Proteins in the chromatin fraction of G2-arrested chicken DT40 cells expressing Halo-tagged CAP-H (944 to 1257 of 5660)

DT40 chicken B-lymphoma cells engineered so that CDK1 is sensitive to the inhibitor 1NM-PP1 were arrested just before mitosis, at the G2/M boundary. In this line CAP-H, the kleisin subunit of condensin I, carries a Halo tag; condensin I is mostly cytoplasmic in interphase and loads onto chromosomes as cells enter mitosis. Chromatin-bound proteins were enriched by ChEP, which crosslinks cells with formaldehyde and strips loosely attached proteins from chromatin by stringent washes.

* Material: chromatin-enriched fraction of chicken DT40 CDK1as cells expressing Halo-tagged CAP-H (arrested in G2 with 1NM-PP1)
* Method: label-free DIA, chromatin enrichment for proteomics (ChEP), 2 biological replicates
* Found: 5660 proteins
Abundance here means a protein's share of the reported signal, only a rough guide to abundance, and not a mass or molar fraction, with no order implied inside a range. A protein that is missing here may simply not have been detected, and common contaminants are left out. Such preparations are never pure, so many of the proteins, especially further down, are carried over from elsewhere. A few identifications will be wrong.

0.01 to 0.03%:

| Symbol | Protein name |
| --- | --- |
| A0A8V1AF36 | DNA repair protein SWI5 homolog |
| A0A8V1AFT8 | Dolichyl-diphosphooligosaccharide--protein glycosyltransferase subunit 1 |
| ABCE1 | ATP binding cassette subfamily E member 1 |
| ACSL3 | long-chain-fatty-acid--CoA ligase |
| ACTB | Actin, beta |
| ACTBL2 | ACTSB protein |
| ACTN1 | Alpha-actinin-1 |
| ADA | Adenosine deaminase |
| ADK | Adenosine kinase |
| ADSS1 | Adenylosuccinate synthetase isozyme 1 |
| AKR1A1 | Aldo-keto reductase family 1 member A1 |
| AKR1B1 | Aldo-keto reductase family 1 member B1 |
| ARCN1 | Coatomer subunit delta |
| ARHGDIA | Rho GDP-dissociation inhibitor 1 |
| ARID2 | AT-rich interaction domain 2 |
| ARID3A | AT-rich interactive domain-containing protein 3 |
| ARID4B | AT-rich interaction domain 4B |
| ASF1 | Histone chaperone ASF1 |
| ASPSCR1 | ASPSCR1, UBX domain containing tether for SLC2A4 |
| ATP5F1AZ | ATP synthase subunit alpha |
| ATR | Serine/threonine-protein kinase ATR |
| ATXN2 | Ataxin 2 |
| AuroraB |  |
| BAAT | Bile acid-CoA:amino acid N-acyltransferase |
| BCL7A | B-cell CLL/lymphoma 7 protein family member A |
| BDH1A | D-beta-hydroxybutyrate dehydrogenase, mitochondrial |
| BIRC5 | Baculoviral IAP repeat containing 5 |
| BPNT1 | 3'(2'),5'-bisphosphate nucleotidase 1 |
| BRD7 | Bromodomain containing 7 |
| BRD9 | Bromodomain-containing protein 9 |
| BRPF1 | Bromodomain and PHD finger containing 1 |
| BZW1 | eIF5-mimic protein 2 |
| C1orf35 | Chromosome 1 open reading frame 35 |
| C7orf50 | Chromosome 7 open reading frame 50 |
| CACYBP | Calcyclin-binding protein |
| CAP1 | Adenylyl cyclase-associated protein |
| CAPZA1 | F-actin-capping protein subunit alpha-1 |
| CBFB | Core-binding factor beta subunit |
| CCDC137 | Uncharacterized protein |
| CCDC59 | Coiled-coil domain containing 59 |
| CCNT1 | Cyclin T1 |
| CDC6 | Cell division control protein |
| CDCA2 | Uncharacterized protein |
| CDK12 | Cyclin-dependent kinase 12 |
| CDV3 | Protein CDV3 homolog |
| CENPU | Centromere protein U |
| CEP131 | Centrosomal protein 131 |
| CFAP20 | Cilia- and flagella-associated protein 20 |
| CGGBP1 | CGG triplet repeat binding protein 1 |
| CHD2 | DNA helicase |
| CHST4 | Lysine--tRNA ligase |
| CIAPIN1 | Anamorsin |
| CIT | Citron Rho-interacting kinase |
| CLASP2 | Cytoplasmic linker associated protein 2 |
| CLP1 | Polyribonucleotide 5'-hydroxyl-kinase Clp1 |
| CMPK | UMP-CMP kinase |
| CNDP2 | Cytosolic non-specific dipeptidase |
| COPB1 | Coatomer subunit beta |
| CSNK1A1 | Casein kinase I isoform alpha |
| CSTF1 | Cleavage stimulation factor 50 kDa subunit |
| CSTF3 | Cleavage stimulation factor subunit 3 |
| CTPS1 | CTP synthase |
| CTU2 | Cytoplasmic tRNA 2-thiolation protein 2 |
| CUL3 | Cullin 3 |
| CYB5B | Cytochrome b5 type B |
| DARS | Aspartate--tRNA ligase, cytoplasmic |
| DDX19 | RNA helicase |
| DDX49 | RNA helicase |
| DDX51 | ATP-dependent RNA helicase |
| DDX6 | Probable ATP-dependent RNA helicase DDX6 |
| DFFA | DNA fragmentation factor subunit alpha |
| DGCR8 | DGCR8, microprocessor complex subunit |
| DHX35 | RNA helicase |
| DNA2 | DNA replication ATP-dependent helicase/nuclease |
| DNAJC17 | DnaJ heat shock protein family (Hsp40) member C17 |
| DNAJC7 | DnaJ heat shock protein family (Hsp40) member C7 |
| DNM1 | dynamin GTPase |
| DOK2 | Docking protein 2 |
| EDF1 | Endothelial differentiation-related factor 1 homolog |
| EIF1AX | Eukaryotic translation initiation factor 4C |
| EIF3B | Eukaryotic translation initiation factor 3 subunit B |
| EIF3D | Eukaryotic translation initiation factor 3 subunit D |
| EIF3I | Eukaryotic translation initiation factor 3 subunit I |
| EIF4G1 | Eukaryotic translation initiation factor 4 gamma 1 |
| EIF6 | Eukaryotic translation initiation factor 6 |
| ENOPH1 | Enolase-phosphatase E1 |
| EPRS | Glutamyl-prolyl-tRNA synthetase |
| ERCC4 | ERCC excision repair 4, endonuclease catalytic subunit |
| ESCO1 | Establishment of sister chromatid cohesion N-acetyltransferase 1 |
| ESD | S-formylglutathione hydrolase |
| EXOSC1 | Exosome component 1 |
| EXOSC2 | Exosome component 2 |
| EXOSC9 | Exosome complex component RRP45 |
| EZH2 | Histone-lysine N-methyltransferase EZH2 |
| FAM192A | Family with sequence similarity 192 member A |
| FANCI | Fanconi anemia complementation group I |
| FBXW11 | F-box and WD repeat domain containing 11 |
| GALE | UDP-glucose 4-epimerase |
| GALK1 | Galactokinase 1 |
| GALK2 | Galactokinase 2 |
| GANC | Glucosidase alpha, neutral C |
| GART | Trifunctional purine biosynthetic protein adenosine-3 |
| GATAD2B | GATA zinc finger domain containing 2B |
| GATD3AL1 | Putative glutamine amidotransferase like class 1 domain containing 3A-like1 |
| GLE1 | mRNA export factor GLE1 |
| GMFB | Glia maturation factor beta |
| GOLGB1 | Golgin B1 |
| GPALPP1 | GPALPP motifs containing 1 |
| GPATCH8 | G-patch domain containing 8 |
| GSE1 | Gse1 coiled-coil protein |
| GSG2 | kinase haspin |
| GSK3A | Glycogen synthase kinase-3 beta |
| GTF2E1 | General transcription factor IIE subunit 1 |
| GTF3C1 | General transcription factor IIIC subunit 1 |
| HDAC2 | Histone deacetylase 2 |
| HDAC3 | Histone deacetylase 3 |
| HEATR3 | HEAT repeat containing 3 |
| HGH1 | Protein HGH1 homolog |
| HMBS | hydroxymethylbilane synthase |
| HNRNPLL | Heteroous nuclear ribonucleoprotein L like |
| HNRNPUL1 | Heterogeneous nuclear ribonucleoprotein U like 1 |
| IGF2BP3 | Insulin-like growth factor 2 mRNA-binding protein 3 |
| INTS1 | Integrator complex subunit 1 |
| INTS13 | Integrator complex subunit 13 |
| INTS3 | Integrator complex subunit 3 |
| INTS9 | Integrator complex subunit 9 |
| IPO13 | Importin-13 |
| IPO9 | Importin 9 |
| IWS1 | Interacts with SUPT6H, CTD assembly factor 1 |
| JMJD1C | Jumonji domain containing 1C |
| KANSL3 | KAT8 regulatory NSL complex subunit 3 |
| KDM3A | Lysine-specific demethylase 3A |
| KDM3B | Lysine-specific demethylase |
| KDM5B | Lysine-specific demethylase 5B |
| KDM6A | [histone H3]-trimethyl-L-lysine(27) demethylase |
| KIF11 | Kinesin family member 11 |
| KIF16B | Kinesin motor domain-containing protein |
| LEMD3 | LEM domain containing 3 |
| LOC100857358 | DNA helicase |
| LOC419074 | F-box/WD repeat-containing protein 7 |
| LOC424109 | Alpha-aspartyl dipeptidase |
| LOC427439 | Nipped-B protein |
| LRPPRC | Leucine rich pentatricopeptide repeat containing |
| LRWD1 | Leucine-rich repeat and WD repeat-containing protein 1 |
| MAK16 | Protein MAK16 homolog |
| MAPRE1 | Microtubule-associated protein RP/EB family member 1 |
| MCRS1 | Microspherule protein 1 |
| MDH1 | Malate dehydrogenase, cytoplasmic |
| MECP2 | Methyl-CpG binding protein 2 |
| MED17 | Mediator of RNA polymerase II transcription subunit 17 |
| MED20 | Mediator of RNA polymerase II transcription subunit 20 |
| MED23 | Mediator of RNA polymerase II transcription subunit 23 |
| MELK | Maternal embryonic leucine zipper kinase |
| MGMT | Methylated-DNA--protein-cysteine methyltransferase |
| MINA | Bifunctional lysine-specific demethylase and histidyl-hydroxylase |
| MIS18A | Protein Mis18-alpha |
| MPHOSPH8 | M-phase phosphoprotein 8 |
| MTA3 | Metastasis associated 1 family member 3 |
| MVK | Mevalonate kinase |
| MYL12A | Myosin light chain 12B |
| MYO1G | Unconventional myosin-Ig |
| NADB-LER2 | NADB-LER2 |
| NAPG | Gamma-soluble NSF attachment protein |
| NAXD | ATP-dependent (S)-NAD(P)H-hydrate dehydratase |
| NCAPD2 | Condensin complex subunit 1 |
| NCBP2 | Nuclear cap-binding protein subunit 2 |
| NCOA5 | Nuclear receptor coactivator 5 |
| NELFE | Negative elongation factor E |
| NFRKB | Nuclear factor related to kappaB binding protein |
| NOC3L | Nucleolar complex protein 3 homolog |
| NOL10 | Nucleolar protein 10 |
| NOL7 | Nucleolar protein 7 |
| NPEPL1 | Aminopeptidase like 1 |
| NSMCE1 | Non-structural maintenance of chromosomes element 1 homolog |
| NUF2 | NUF2, NDC80 kinetochore complex component |
| NUP37 | Nucleoporin 37 |
| OIP5 | Opa interacting protein 5 |
| OXSR1 | Serine/threonine-protein kinase OSR1 |
| P4HB | Protein disulfide-isomerase |
| PAF1 | RNA polymerase II-associated factor 1 homolog |
| PAFAH1B1 | Lissencephaly-1 homolog |
| PAPSS1 | 3'-phosphoadenosine 5'-phosphosulfate synthase 1 |
| PARN | Poly(A)-specific ribonuclease PARN |
| PAXIP1 | PAX-interacting protein 1 |
| PCF11 | PCF11 cleavage and polyadenylation factor subunit |
| PCID2 | PCI domain-containing protein 2 |
| PDCD6IP | Programmed cell death 6 interacting protein |
| PDIA3 | Protein disulfide-isomerase A3 |
| PFKP | ATP-dependent 6-phosphofructokinase |
| PHF10 | PHD finger protein 10 |
| PHF14 | PHD finger protein 14 |
| PHF2 | PHD finger protein 2 |
| PHF6 | PHD finger protein 6 |
| PHPT1 | 14 kDa phosphohistidine phosphatase |
| PLAA | Phospholipase A2 activating protein |
| POC5 | Centrosomal protein POC5 |
| POLD1 | DNA polymerase |
| POLDIP3 | DNA polymerase delta interacting protein 3 |
| POLE | DNA polymerase epsilon catalytic subunit |
| POLR1E | RNA polymerase I subunit E |
| POLR2E | DNA-directed RNA polymerase II subunit E |
| PPIB | Peptidyl-prolyl cis-trans isomerase B |
| PPP2CA | Serine/threonine-protein phosphatase 2A catalytic subunit alpha isoform |
| PPP2R5C | Protein phosphatase 2 regulatory subunit B'gamma |
| PPP4R3A | SMEK homolog 1 |
| PRMT5 | Protein arginine N-methyltransferase 5 |
| PRPS1L1 | Ribose-phosphate pyrophosphokinase 1 |
| PSMC1 | Proteasome 26S subunit, ATPase 1 |
| PSMC5 | 26S proteasome regulatory subunit 8 |
| PSMC6 | Proteasome 26S subunit, ATPase 6 |
| PSMD1 | 26S proteasome non-ATPase regulatory subunit 1 |
| PSMD13 | 26S proteasome non-ATPase regulatory subunit 13 |
| PSMD3 | Proteasome 26S subunit, non-ATPase 3 |
| PSMD7 | Proteasome 26S subunit, non-ATPase 7 |
| PTBP2 | Polypyrimidine tract binding protein 2 |
| PTPN2 | Tyrosine-protein phosphatase non-receptor type |
| PUS3 | Pseudouridine synthase 3 |
| QKI | KH domain-containing RNA-binding protein QKI |
| RAB33B | Ras-related protein Rab-33B |
| RAD23A | UV excision repair protein RAD23 |
| RAD54L | RAD54-like (S. cerevisiae) |
| RBM7 | RNA binding motif protein 7 |
| RBPJ | Recombination signal binding protein for immunoglobulin kappa J region |
| RCOR1 | REST corepressor 1 |
| RECQL5 | DNA helicase |
| REL | Proto-oncogene c-Rel |
| RIOX1 | Ribosomal oxygenase 1 |
| RNF113B | Ring finger protein 113B |
| RNH1 | Ribonuclease inhibitor |
| ROCK1 | Rho-associated protein kinase |
| RPL19 | Ribosomal protein L19 |
| RPL23A | Ribosomal protein L23a |
| RPL24 | Large ribosomal subunit protein eL24 |
| RPL26L1 | Large ribosomal subunit protein uL24 |
| RPL27 | Large ribosomal subunit protein eL27 |
| RPL36A | Large ribosomal subunit protein eL42 |
| RPL8 | Large ribosomal subunit protein uL2 |
| RPL9 | Large ribosomal subunit protein uL6 |
| RPP38 | Ribonuclease P/MRP subunit p38 |
| RPS12 | Small ribosomal subunit protein eS12 |
| RPS17 | Small ribosomal subunit protein eS17 |
| RPS26 | 40S ribosomal protein S26 |
| RPS27 | 40S ribosomal protein S27 |
| RRM1 | Ribonucleoside-diphosphate reductase |
| SAP30BP | SAP30 binding protein |
| SBNO1 | Strawberry notch homolog 1 |
| SCYL1 | N-terminal kinase-like protein |
| SEC61B | Sec61 translocon beta subunit |
| SEPTIN6 | Septin |
| SFSWAP | Splicing factor SWAP |
| SH2D2A | SH2 domain containing 2A |
| SHCBP1 | SHC binding and spindle associated 1 |
| SINHCAF | SIN3-HDAC complex-associated factor |
| SKP2 | S-phase kinase associated protein 2 |
| SLC25A4 | ADP/ATP translocase |
| SMARCD1 | SWI/SNF related, matrix associated, actin dependent regulator of chromatin, subfamily d, member 1 |
| SMC5 | Structural maintenance of chromosomes protein 5 |
| SMC6 | Structural maintenance of chromosomes 6 |
| SMNDC1 | Survival of motor neuron-related-splicing factor 30 |
| SMPD4 | Sphingomyelin phosphodiesterase 4 |
| SPAG5 | Sperm-associated antigen 5 |
| SREK1 | Splicing regulatory glutamic acid and lysine rich protein 1 |
| SS18 | SS18, nBAF chromatin remodeling complex subunit |
| SSU72 | RNA polymerase II subunit A C-terminal domain phosphatase SSU72 |
| STAG1 | Cohesin subunit SA |
| STAT3 | Signal transducer and activator of transcription 3 |
| STMN1 | Stathmin |
| STRN3 | Striatin 3 |
| SUDS3 | SDS3 homolog, SIN3A corepressor complex component |
| SUPT4H1 | Transcription elongation factor SPT4 |
| TBCB | CAP-Gly domain-containing protein |
| TFEB | Transcription factor EB |
| TFIP11 | Tuftelin-interacting protein 11 |
| THOC3 | THO complex 3 |
| TICRR | TOPBP1 interacting checkpoint and replication regulator |
| TLE3 | TLE family member 3, transcriptional corepressor |
| TMEM223 | Ribonuclease H2 subunit C |
| TNPO3 | Transportin 3 |
| TOMM34 | Mitochondrial import receptor subunit TOM34 |
| TRIP12 | E3 ubiquitin-protein ligase |
| TRMT1L | TRMT1-like protein |
| TTC27 | Tetratricopeptide repeat protein 27 |
| TTLL12 | Tubulin tyrosine ligase like 12 |
| TUBB6 | Tubulin beta chain |
| TUBG1 | Tubulin gamma chain |
| TXNDC17 | Thioredoxin domain-containing protein |
| TXNRD3 | thioredoxin-disulfide reductase |
| UACA | Uveal autoantigen with coiled-coil domains and ankyrin repeats |
| UBE2E1 | Ubiquitin conjugating enzyme E2 E1 |
| UBE2J1 | E2 ubiquitin-conjugating enzyme |
| UBE2V1 | Ubiquitin-conjugating enzyme E2 variant 1 |
| UBE4B | Ubiquitination factor E4B |
| UNC45A | Unc-45 myosin chaperone A |
| URB2 | URB2 ribosome biogenesis homolog |
| UROD | Uroporphyrinogen decarboxylase |
| VPS35 | Vacuolar protein sorting-associated protein 35 |
| VPS4A | vesicle-fusing ATPase |
| VPS4B | vesicle-fusing ATPase |
| WAC | WW domain containing adaptor with coiled-coil |
| WBSCR22 | Williams-Beuren syndrome chromosome region 22 |
| WDR1 | WD repeat-containing protein 1 |
| WDR33 | WD repeat domain 33 |
| WDR4 | WD repeat domain 4 |
| WDR70 | WD repeat-containing protein 70 |
| WRAP53 | Telomerase Cajal body protein 1 |
| XPO4 | Exportin-4 |
| YARS1 | Tyrosine--tRNA ligase, cytoplasmic |
| YWHAB | 14-3-3 protein beta/alpha |
| YWHAE | 14-3-3 protein epsilon |
| ZBTB10 | Zinc finger and BTB domain containing 10 |
| ZFR2 | Zinc finger RNA-binding protein |
| ZMYM4 | Zinc finger MYM-type containing 4 |
| ZNF516 | Zinc finger protein 516 |
| ZRANB2 | Zinc finger Ran-binding domain-containing protein 2 |